## Pseudomonas aeruginosa Immunity protein 52 domain-containing protein (PA3908)

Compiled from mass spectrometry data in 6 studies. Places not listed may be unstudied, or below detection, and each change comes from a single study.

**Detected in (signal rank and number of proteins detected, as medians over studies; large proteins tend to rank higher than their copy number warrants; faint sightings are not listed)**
cultured cells | no. 1200 of 3100 (6 studies, 940 to 2000)
cultured cells (Pseudomonas aeruginosa with Pseudomonas phage phiKZ) | no. 2300 of 3300 (1 study)
intracellular in epithelial cells (Pseudomonas aeruginosa with Homo sapiens) | no. 2800 of 4200 (1 study)

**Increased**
Pseudomonas aeruginosa clinical isolate LESB58 grown in cation-adjusted Mueller-Hinton broth | hydrogen peroxide (2 h) vs untreated 2 h control | 1.8x (n=4)
Pseudomonas aeruginosa clinical isolate LESlike1 grown in cation-adjusted Mueller-Hinton broth | carbenicillin (4 h) vs untreated 4 h control | 2.5x (n=4)

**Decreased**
Pseudomonas aeruginosa cultured in LB medium to early stationary phase | oxaborole-resistant mutant 5 vs wild type | 1.9x (n=4)
Pseudomonas aeruginosa cultured in LB medium to early stationary phase | oxaborole-resistant mutant 7 vs wild type | 1.7x (n=4)
Pseudomonas aeruginosa cultured in LB medium to early stationary phase | oxaborole-resistant mutant 10 vs wild type | 2.3x (n=4)
Pseudomonas aeruginosa cultured in LB medium to early stationary phase | oxaborole-resistant mutant 11 vs wild type | 3x (n=4)